Gallus gallus MRPL37 (Large ribosomal subunit protein mL37) [Q5ZI69]

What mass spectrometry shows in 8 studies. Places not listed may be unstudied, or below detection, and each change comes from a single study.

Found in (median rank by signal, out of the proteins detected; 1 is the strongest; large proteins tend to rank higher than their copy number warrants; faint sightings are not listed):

* midbrain	no. 1200 of 5800 (1 study)
* DT40 cells	no. 1300 of 5100 (2 studies, 1200 to 1500)
* chondrogenic micromass culture	no. 1500 of 5900 (1 study)
* DF-1 cells	no. 1300 of 2800 (1 study)
* liver	no. 2000 of 5300 (1 study)
* DF-1 cells (Gallus gallus with Infectious bursal disease virus)	no. 1600 of 2900 (1 study)
* brain	no. 3300 of 6300 (1 study)

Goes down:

* chondrogenic micromass cultures from chicken embryonic limb bud chondroprogenitor cells; day 15 vs day 1 of chondrogenic culture: 2.9× (n=3)
* chondrogenic micromass cultures from chicken embryonic limb bud chondroprogenitor cells; day 6 vs day 1 of chondrogenic culture: 2.4× (n=3)

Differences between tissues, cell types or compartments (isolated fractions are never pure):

* Gallus gallus embryo cells; migrasomes (trypsin) vs cell body: 1.7× higher (n=2)